Macaca mulatta Syntaxin binding protein 2 (STXBP2)

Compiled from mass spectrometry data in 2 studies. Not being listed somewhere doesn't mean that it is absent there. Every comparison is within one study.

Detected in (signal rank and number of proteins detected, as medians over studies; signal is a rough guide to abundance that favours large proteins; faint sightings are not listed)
seminal plasma — #560 of 1600 (1 study)
frontal pole — #1500 of 6000 (1 study)
femoral vein — #1100 of 3300 (1 study)
lung — #2500 of 6200 (1 study)
kidney — #2500 of 5900 (1 study)
cecum — #2900 of 6500 (1 study)
thymus — #3200 of 6800 (1 study)
ileocecum — #3100 of 5300 (1 study)
pancreas — #3100 of 5300 (1 study)
fallopian tube — #3600 of 6400 (1 study)
pituitary gland — #3900 of 7200 (1 study)
stomach — #4000 of 6600 (1 study)
skin of back — #3700 of 5300 (1 study)